== S-adenosylmethionine synthase 1 (SAM1), Oryza sativa [Q0DKY4] ==

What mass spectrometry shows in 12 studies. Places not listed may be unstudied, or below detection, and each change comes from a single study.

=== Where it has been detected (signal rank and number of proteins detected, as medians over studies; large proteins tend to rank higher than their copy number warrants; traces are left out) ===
  seedling  rank 130 of 4200 (1 study)
  leaf (Oryza sativa with Schizotetranychus oryzae)  rank 54 of 510 (1 study)
  cultured cells  rank 110 of 1900 (1 study)
  leaf (Oryza sativa with Magnaporthe oryzae)  rank 170 of 2300 (1 study)
  leaf  rank 320 of 4500 (8 studies, middle half 230 to 420)
  shoot  rank 690 of 4300 (1 study)
  shoot (Oryza sativa with Rhizoctonia solani)  rank 780 of 4300 (1 study)
  seed  rank 1500 of 6000 (1 study)

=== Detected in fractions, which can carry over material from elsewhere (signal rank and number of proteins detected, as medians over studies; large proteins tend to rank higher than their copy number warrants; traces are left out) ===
  leaf, plasma membrane  rank 370 of 2000 (1 study)
  leaf sheath, plasma membrane  rank 500 of 1900 (1 study)

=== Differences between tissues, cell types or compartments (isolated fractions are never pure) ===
  seed vs leaf — Oryza sativa — 6.5-fold lower (n=3)